# zyg-9 – Zygote defective protein 9 in Caenorhabditis elegans [G5EEM5]

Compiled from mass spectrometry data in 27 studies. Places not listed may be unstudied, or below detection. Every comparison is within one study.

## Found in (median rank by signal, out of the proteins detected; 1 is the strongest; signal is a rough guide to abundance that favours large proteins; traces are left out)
- embryo [no. 390 of 1900 (1 study)]
- young adult [no. 670 of 5200 (2 studies, 180 to 1200)]
- whole animal [no. 960 of 4700 (4 studies, 730 to 1300)]
- whole organism [no. 1100 of 4100 (6 studies, 930 to 1600)]
- larva [no. 1100 of 3300 (1 study)]
- whole body [no. 1500 of 5100 (8 studies, middle half 940 to 2000)]
- dauer larva [no. 1300 of 3100 (1 study)]
- L4 larva [no. 1800 of 6000 (1 study)]
- gonad [no. 1400 of 2500 (1 study)]
- gravid adult [no. 1800 of 3400 (1 study)]
- adult worm [no. 1400 of 2100 (1 study)]

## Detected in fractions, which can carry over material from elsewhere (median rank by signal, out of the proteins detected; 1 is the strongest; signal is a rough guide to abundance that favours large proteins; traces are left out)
- whole-animal lysate, insoluble fraction [no. 600 of 2700 (1 study)]
- L4 larva, mitochondria [no. 950 of 5900 (1 study)]
- whole animal, insoluble fraction [no. 850 of 3900 (1 study)]

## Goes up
- single whole adult Caenorhabditis elegans worms | adult day 10 vs adult day 5 | 1.6x (n=10)

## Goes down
- whole adult C. elegans worms | daf-2(e1370) vs wild type, both at day 15 of adulthood | 1.8x (n=4)

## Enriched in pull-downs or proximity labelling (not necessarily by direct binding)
- antiserum co-immunoprecipitations from lysate of mixed-stage Caenorhabditis elegans worms | Sip1 pull-down vs pre-immune serum control, at 20 °C | 2.9x (n=3)
- antiserum co-immunoprecipitations from lysate of mixed-stage Caenorhabditis elegans worms | Hsp16.2 pull-down vs pre-immune serum control, at 20 °C | 3.5x (n=3)

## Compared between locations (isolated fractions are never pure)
- Caenorhabditis elegans | gonad vs intestine, tissue pooled from five worms | 3.3x higher (n=4)